## Rhodotorula toruloides RHTO_00781 – Cytochrome b5

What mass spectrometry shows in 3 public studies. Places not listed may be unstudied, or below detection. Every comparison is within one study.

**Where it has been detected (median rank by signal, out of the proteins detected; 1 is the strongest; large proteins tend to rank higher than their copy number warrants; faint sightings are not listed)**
  cultured cells	rank 1200 of 2800 (3 studies, 1200 to 1600)

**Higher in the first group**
  xylose vs glucose as sole carbon source [Rhodotorula toruloides CBS 14 cells grown in batch bioreactor cultures under nitrogen limitation]: 2.7x (n=3)
  120 h stationary phase vs 48 h exponential phase [Rhodotorula toruloides cells grown on xylose in batch bioreactors]: 2.2x (n=3)
  168 h late stationary phase vs 48 h exponential phase [Rhodotorula toruloides cells grown on xylose in batch bioreactors]: 2.3x (n=3)